DCUN1D1 DCN1-like protein 1, Homo sapiens (entries 1 to 225 of 676)

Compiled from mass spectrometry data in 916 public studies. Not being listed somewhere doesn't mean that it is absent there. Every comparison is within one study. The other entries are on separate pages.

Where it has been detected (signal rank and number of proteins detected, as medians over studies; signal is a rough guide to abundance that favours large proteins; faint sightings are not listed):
- MCF7 and T47D cells; no. 770 of 7400 (1 study)
- double-positive cells; no. 710 of 5800 (1 study)
- Huh-7 Lunet cells; no. 520 of 2700 (1 study)
- neurons; no. 780 of 5800 (1 study)
- telencephalic organoids; no. 810 of 5900 (1 study)
- cultured adipocytes; no. 830 of 6000 (1 study)
- red blood cells; no. 300 of 760 (5 studies, 220 to 530)
- KM12L4a cells; no. 890 of 5600 (1 study)
- K029A cells; no. 1200 of 6600 (1 study)
- 2-cell embryo; no. 1200 of 6100 (1 study)
- SEM cells; no. 1300 of 8100 (1 study)
- hematopoietic stem cells; no. 930 of 3500 (1 study)
- blood; no. 430 of 710 (3 studies, 390 to 1400)
- mammary epithelial and breast cancer cell lines; no. 1100 of 4300 (1 study)
- HCC1937 cells; no. 1100 of 4100 (1 study)
- germinal vesicle oocytes; no. 1300 of 6000 (1 study)
- iPSC-derived neuronal cells; no. 1500 of 7600 (1 study)
- GP2d cells; no. 1400 of 6200 (1 study)
- MDA-MB-231-LM2 cells; no. 1300 of 5600 (1 study)
- imBMEP-A cells; no. 1100 of 3500 (1 study)
- Calu-3 cells (Homo sapiens with Severe acute respiratory syndrome coronavirus 2); no. 1600 of 7400 (4 studies, 1100 to 2500)
- A431 cells; no. 1400 of 6200 (4 studies, 780 to 2900)
- reticulocytes; no. 620 of 1200 (1 study)
- RT-112 cells; no. 920 of 2600 (2 studies, 660 to 1200)
- leukemic stem/progenitor cells; no. 1600 of 7800 (1 study)
- OCI-Ly1 cells; no. 1700 of 7900 (1 study)
- NCI-H1568 cells; no. 1600 of 7200 (1 study)
- SW1463 cells; no. 1800 of 8600 (1 study)
- BT-474 cells; no. 1500 of 5800 (4 studies, 1100 to 4200)
- mural thrombus; no. 800 of 1700 (1 study)
- AMO-1 cells; no. 1400 of 5300 (1 study)
- microglia; no. 1600 of 7200 (1 study)
- white matter; no. 1400 of 5200 (2 studies, 1200 to 1600)
- endometrium; no. 1200 of 4000 (1 study)
- iPSC-derived microglia; no. 1300 of 4800 (4 studies, 890 to 2100)
- sperm; no. 1200 of 4000 (7 studies, 640 to 2800)
- SK-N-SH cells (Homo sapiens with Severe acute respiratory syndrome coronavirus 2); no. 1300 of 4600 (1 study)
- skin organoid epidermis; no. 1600 of 7100 (1 study)
- HFFF-TERT fibroblasts (Homo sapiens with human cytomegalovirus); no. 1500 of 5800 (1 study)
- SK-BR-3 cells; no. 1500 of 5600 (3 studies, 880 to 3300)
- articular chondrocytes; no. 1700 of 7200 (1 study)
- BT-20 cells; no. 1500 of 6000 (2 studies, 1000 to 2000)
- THP-1 macrophages (Homo sapiens with Vaccinia virus); no. 1700 of 7200 (1 study)
- teratoma; no. 1200 of 3400 (1 study)
- pelvis; no. 1500 of 5400 (1 study)
- semen; no. 860 of 1800 (1 study)
- mature monocyte-derived dendritic cells; no. 1300 of 3800 (1 study)
- lymphoma cell lines; no. 2000 of 9100 (1 study)
- LM2 cells; no. 1800 of 7400 (1 study)
- fibroblasts (Homo sapiens with human cytomegalovirus); no. 1700 of 6600 (1 study)
- T47D cells; no. 1400 of 4300 (8 studies, middle half 1000 to 1800)
- MM.1S cells; no. 1600 of 5400 (7 studies, 1000 to 2000)
- tumor interstitial fluid; no. 1000 of 2200 (1 study)
- Panc-1 cells; no. 1700 of 5900 (7 studies, 1100 to 2600)
- stem cell-derived cerebral organoids; no. 1600 of 5600 (1 study)
- pericytes (Homo sapiens with Human immunodeficiency virus 1 with Severe acute respiratory syndrome coronavirus 2); no. 1800 of 6500 (1 study)
- prostate cancer organoids; no. 1900 of 7100 (1 study)
- monocyte-derived mature dendritic cells; no. 1400 of 3900 (1 study)
- luminal progenitor cells; no. 1700 of 5800 (1 study)
- HCT-15 cells; no. 1700 of 5900 (2 studies, 1500 to 2000)
- mature monocyte-derived dendritic cells (Homo sapiens with human herpesvirus 2); no. 1400 of 3800 (1 study)
- H1792 cells; no. 1200 of 2900 (1 study)
- HK-2 cells (Homo sapiens with Severe acute respiratory syndrome coronavirus 2); no. 1500 of 4300 (1 study)
- monocyte-derived mature dendritic cells (Homo sapiens with Human alphaherpesvirus 2); no. 1400 of 3900 (1 study)
- stem cell-derived islets; no. 1500 of 4700 (1 study)
- bone marrow reticulocytes; no. 940 of 1700 (1 study)
- testis; no. 1700 of 5700 (1 study)
- Merkel cell carcinoma xenograft tumor (Homo sapiens with Mus musculus); no. 2300 of 11000 (1 study)
- hTERT RPE-1 cells; no. 2000 of 7800 (2 studies, 1800 to 2200)
- naive pluripotent stem cells; no. 1500 of 4300 (1 study)
- lung microvascular endothelial cells; no. 1500 of 4600 (1 study)
- Ramos cells; no. 1500 of 4500 (5 studies, 810 to 1600)
- neutrophils; no. 1200 of 2900 (5 studies, 640 to 1900)
- Ishikawa cells; no. 1700 of 5400 (2 studies, 1600 to 1700)
- osteosarcoma cells; no. 1900 of 7100 (1 study)
- OPM-2 cells; no. 2100 of 8100 (1 study)
- vertebra; no. 1700 of 5700 (1 study)
- A549-hACE2 cells (Homo sapiens with Severe acute respiratory syndrome coronavirus 2); no. 1900 of 6700 (1 study)
- LS180 cells; no. 2400 of 11000 (1 study)
- NCI-H292 cells; no. 1800 of 6000 (1 study)
- A549-hACE2 cells; no. 1900 of 6700 (1 study)
- mature monocyte-derived dendritic cells (Homo sapiens with human herpesvirus 1); no. 1400 of 3800 (1 study)
- HLE-B3 cells; no. 1600 of 4600 (1 study)
- mobilized peripheral blood CD34+ cells; no. 2100 of 8300 (1 study)
- PC-3 cells; no. 1800 of 5800 (10 studies, middle half 1600 to 2100)
- temporal artery; no. 1500 of 4200 (1 study)
- SK-MEL-28 cells; no. 2400 of 11000 (1 study)
- pancreatic duct-like organoids; no. 1700 of 5200 (2 studies, 1600 to 1800)
- cultured breast cell line; no. 2000 of 6900 (1 study)
- HPAF-II cells; no. 1700 of 4900 (1 study)
- HEL92.1.7 cells; no. 1800 of 5800 (1 study)
- HPAC cells; no. 1900 of 6100 (1 study)
- jejunal enterocytes; no. 1900 of 6200 (1 study)
- HEL cells; no. 1800 of 5500 (1 study)
- BLM cells; no. 2100 of 7700 (1 study)
- MDA-MB-415 cells; no. 1500 of 4000 (1 study)
- pericytes (Homo sapiens with Severe acute respiratory syndrome coronavirus 2); no. 2000 of 6500 (1 study)
- OVCAR-8 cells; no. 1900 of 6000 (1 study)
- glioma stem cells; no. 2000 of 7000 (3 studies, 2000 to 3600)
- WM239A cells; no. 2100 of 7200 (1 study)
- OE19 cells; no. 1400 of 3200 (1 study)
- low-density neutrophils; no. 1400 of 3200 (1 study)
- HMy2.C1R cells; no. 2200 of 7700 (1 study)
- 143B cells; no. 1700 of 4500 (1 study)
- naive T cells; no. 1800 of 5400 (1 study)
- peripheral blood mononuclear cells; no. 2000 of 6300 (3 studies, 1600 to 2600)
- occipital artery; no. 1600 of 4200 (1 study)
- OCI-AML2 cells; no. 1800 of 5200 (2 studies, 1500 to 2100)
- LS174T cells; no. 1700 of 4700 (2 studies, 1500 to 2000)
- dermal fibroblasts; no. 1900 of 5900 (5 studies, 790 to 3300)
- HT-1080 cells; no. 1800 of 5000 (5 studies, 1200 to 2900)
- OECM-1 cells; no. 2100 of 6700 (1 study)
- macrophages; no. 1600 of 3900 (1 study)
- Ewing sarcoma cells; no. 2200 of 7300 (1 study)
- ocular surface; no. 1000 of 1600 (1 study)
- KMS-34 cells; no. 1700 of 4700 (1 study)
- SW1710 cells; no. 1300 of 2500 (1 study)
- colorectal cancer organoids; no. 2000 of 6300 (2 studies, 1100 to 2900)
- MRC-5 cells; no. 1800 of 4700 (2 studies, 1500 to 2100)
- RC-K8 cells; no. 2300 of 7800 (1 study)
- pericytes; no. 2100 of 6500 (1 study)
- iPSC-derived midbrain dopaminergic neurons; no. 2100 of 6800 (2 studies, 2000 to 2300)
- osteoblasts; no. 2200 of 7100 (1 study)
- oocytes; no. 1100 of 1900 (1 study)
- monocyte-derived mature dendritic cells (Homo sapiens with Human alphaherpesvirus 1); no. 1600 of 3900 (1 study)
- MCF-7 cells; no. 2000 of 5600 (24 studies, middle half 1400 to 2400)
- MRC-5 cells (Homo sapiens with Simian adenovirus Y25 with Severe acute respiratory syndrome coronavirus 2); no. 2000 of 5900 (1 study)
- premotor cortex; no. 1600 of 3700 (1 study)
- pancreatic stellate cells; no. 1700 of 4200 (1 study)
- giant cell tumor of bone cells; no. 2200 of 7000 (1 study)
- iPSC-derived cardiomyocytes; no. 2100 of 6300 (4 studies, 1300 to 4600)
- NCI-H660 cells; no. 2600 of 9500 (1 study)
- memory T cells; no. 2000 of 5500 (1 study)
- SW1990 cells; no. 2200 of 7000 (1 study)
- LNCaP cells; no. 2100 of 6300 (5 studies, 1800 to 3200)
- Calu-3 cells; no. 2300 of 7400 (2 studies, 1200 to 3400)
- blood platelets; no. 1600 of 3700 (2 studies, 1200 to 2000)
- Jurkat cells; no. 2100 of 6200 (17 studies, middle half 1800 to 2700)
- KM12C cells; no. 2200 of 6800 (1 study)
- surgical drain fluid; no. 1100 of 1700 (1 study)
- MIA PaCa-2 cells; no. 2100 of 6100 (9 studies, middle half 2000 to 2200)
- IMR-90 cells; no. 2400 of 7500 (1 study)
- platelets; no. 1600 of 3500 (5 studies, 560 to 2100)
- skull bone marrow; no. 1800 of 4300 (1 study)
- prefrontal cortex; no. 2500 of 8500 (1 study)
- medulla oblongata; no. 1500 of 2900 (1 study)
- trophectoderm-like cells; no. 2600 of 8600 (1 study)
- AC16 cells (Homo sapiens with Severe acute respiratory syndrome coronavirus 2); no. 1800 of 4400 (1 study)
- MDA-MB-468 cells; no. 2100 of 5600 (5 studies, 1400 to 3800)
- organotypic epidermis; no. 2300 of 6700 (1 study)
- A549 cells (Homo sapiens with Influenza B virus); no. 2000 of 5300 (1 study)
- HGEK-16 gingival keratinocytes (Homo sapiens with Aggregatibacter aphrophilus); no. 1600 of 3300 (1 study)
- NCI-H1975 cells; no. 2500 of 7900 (1 study)
- fibroblasts (Homo sapiens with Human betaherpesvirus 5); no. 2300 of 6900 (1 study)
- pancreatic β-like cell spheroids; no. 1400 of 2400 (1 study)
- jejunal mucosa; no. 2200 of 6400 (1 study)
- frontal cortex; no. 1700 of 3900 (4 studies, 880 to 2300)
- Flp-In 293 cells; no. 2400 of 7700 (1 study)
- CD4+CCR6+ T cells; no. 2000 of 5000 (1 study)
- SD-1 cells; no. 2100 of 5700 (1 study)
- tear fluid; no. 1500 of 3100 (4 studies, 1100 to 1800)
- A2780 cells; no. 2400 of 7300 (3 studies, 2200 to 3100)
- ovarian clear cell carcinoma cells; no. 2200 of 6100 (1 study)
- pancreatic cancer cell lines; no. 1700 of 3500 (1 study)
- SET-2 cells; no. 2200 of 5900 (1 study)
- lung; no. 2400 of 7300 (4 studies, 2000 to 2800)
- SNU-C5 cells (Homo sapiens with Escherichia coli); no. 2700 of 9100 (1 study)
- H441 cells; no. 2500 of 7700 (2 studies, 1900 to 3100)
- HFFF-TERT fibroblasts (Homo sapiens with Human betaherpesvirus 5); no. 2400 of 7000 (2 studies, 1700 to 3000)
- H460 cells; no. 2300 of 6500 (1 study)
- BeWo b30 cells; no. 1800 of 4000 (1 study)
- gastric cancer cell lines; no. 2400 of 7500 (1 study)
- kidney tubular epithelial cells; no. 2700 of 9200 (1 study)
- NIH:OVCAR-3 cells; no. 2000 of 4900 (1 study)
- bone marrow plasma cells; no. 1800 of 3900 (1 study)
- THP-1 macrophages; no. 2100 of 5500 (7 studies, 900 to 3900)
- SK-N-BE(2) cells; no. 2300 of 6800 (2 studies, 1500 to 3200)
- PSN1 cells; no. 2700 of 8900 (1 study)
- kidney; no. 1800 of 3800 (4 studies, 1200 to 2200)
- PL-21 cells; no. 2200 of 5700 (1 study)
- KM12SM cells; no. 2400 of 6700 (1 study)
- bronchoalveolar lavage fluid; no. 1300 of 1900 (2 studies, 1200 to 1300)
- ME-1 cells; no. 2200 of 5800 (1 study)
- KCNR cells; no. 2700 of 8700 (1 study)
- coronary artery smooth muscle cells; no. 1700 of 3600 (2 studies, 1600 to 1900)
- MM6 cells; no. 2200 of 5900 (1 study)
- NB4 cells; no. 2000 of 4900 (2 studies, 1700 to 2400)
- blastocyst; no. 2200 of 5800 (1 study)
- SNU-C5 cells; no. 2600 of 8000 (1 study)
- Kasumi-1 cells; no. 1900 of 4200 (3 studies, 900 to 2700)
- SKM-1 cells; no. 2200 of 6000 (1 study)
- monocyte-derived macrophages; no. 2200 of 5700 (7 studies, 980 to 3700)
- SaOS-2 cells; no. 2400 of 7000 (1 study)
- MV4-11 cells; no. 2300 of 6300 (6 studies, 1400 to 3100)
- U251 cells; no. 2400 of 6600 (2 studies, 2200 to 2600)
- EOL-1 cells; no. 2200 of 5900 (1 study)
- A673 cells; no. 2300 of 5900 (2 studies, 1700 to 2800)
- HGEK-16 gingival keratinocytes (Homo sapiens with Aggregatibacter aphrophilus with Aggregatibacter actinomycetemcomitans); no. 1700 of 3300 (1 study)
- pleura; no. 2200 of 5500 (1 study)
- circulating osteoprogenitor cells; no. 1600 of 2900 (1 study)
- NT2-D1 cells; no. 2000 of 4800 (1 study)
- bronchial epithelial cells (Homo sapiens with Severe acute respiratory syndrome-related coronavirus); no. 2200 of 5400 (1 study)
- jejunal enteroids; no. 2400 of 6700 (1 study)
- Mast97 cells; no. 2800 of 8700 (1 study)
- UT-7 cells; no. 2300 of 5900 (1 study)
- Hs 578T cells; no. 2200 of 5600 (2 studies, 1400 to 3000)
- skin; no. 2100 of 5200 (3 studies, 2100 to 3500)
- HEK293 Flp-In cells; no. 2700 of 8400 (1 study)
- hepatocytes; no. 1800 of 3800 (6 studies, 1600 to 3500)
- SK-MEL-147 cells; no. 2600 of 8000 (1 study)
- SW480 cells; no. 2600 of 7400 (6 studies, 1200 to 3600)
- MKL-1 cells (Homo sapiens with Merkel cell polyomavirus); no. 1900 of 3900 (1 study)
- substantia nigra; no. 2100 of 5200 (1 study)
- PANC-1 and stellate cell co-culture; no. 1400 of 2200 (1 study)
- OVCAR-3 cells; no. 2800 of 8700 (2 studies, 2300 to 3200)
- DAOY cells; no. 2300 of 5900 (2 studies, 2100 to 2400)
- pluripotent stem cells; no. 2200 of 5600 (1 study)
- choroid plexus organoids; no. 2400 of 6300 (1 study)
- H1299 cells; no. 2600 of 7500 (2 studies, 1600 to 3500)
- MDA-MB-231 cells; no. 2200 of 5300 (24 studies, middle half 1700 to 2800)
- kidney cortex; no. 2300 of 6200 (1 study)
- embryonic stem cells; no. 2500 of 7200 (5 studies, 2000 to 3200)
- dorsolateral prefrontal cortex; no. 1600 of 2800 (1 study)
- COR-L24 cells; no. 2800 of 8500 (1 study)
- MCF10A cells; no. 2200 of 5600 (9 studies, middle half 2000 to 3300)